PC O-42:8

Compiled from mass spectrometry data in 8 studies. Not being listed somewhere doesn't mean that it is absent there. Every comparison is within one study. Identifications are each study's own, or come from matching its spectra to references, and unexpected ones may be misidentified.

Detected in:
• blood plasma (Mus musculus): 2 studies
• BT-549 cells (Homo sapiens): 1 study
• frontal cortex (Homo sapiens): 1 study
• HT-1080 cells (Homo sapiens): 1 study
• testis (Mus musculus): 1 study
• heart ventricle (Mus musculus): 1 study

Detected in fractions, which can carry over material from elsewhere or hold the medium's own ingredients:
• frontal cortex, extracellular vesicles (Homo sapiens): 1 study

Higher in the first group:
• ventricles of 26-week-old female mice | dilated cardiomyopathy vs non-transgenic, both on standard chow | 3.4x (n=8)
• ventricles of 26-week-old male mice | dilated cardiomyopathy vs non-transgenic, both on standard chow | 1.7x (n=7)
• testis of 8-10 week old male C57BL/6J mice | Fads2 knockout vs wild type | 28x (n=3)
• ventricles of approximately 20-week-old female FVB/N mice | caPI3K transgene (homozygous) vs non-transgenic, females | 1.8x (n=12)

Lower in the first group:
• plasma of female mice with experimental autoimmune encephalomyelitis | lauric acid-rich diet vs normal chow, both with vehicle | 14x (n=9)
• blood plasma of 26-week-old female mice | alkylglycerol diet vs standard chow, in dilated cardiomyopathy | 2.8x (n=7)
• blood plasma of 26-week-old female mice | alkylglycerol diet vs standard chow, in non-transgenic mice | 3.7x (n=11)
• blood plasma of 26-week-old male mice | alkylglycerol diet vs standard chow, in dilated cardiomyopathy | 1.8x (n=8)
• human BT-549 breast cancer cells | ACSL1 siRNA vs non-targeting siRNA, both with vehicle | 1.7x (n=3)
• ventricles of 26-week-old female mice | alkylglycerol diet vs standard chow, in dilated cardiomyopathy | 1.9x (n=7)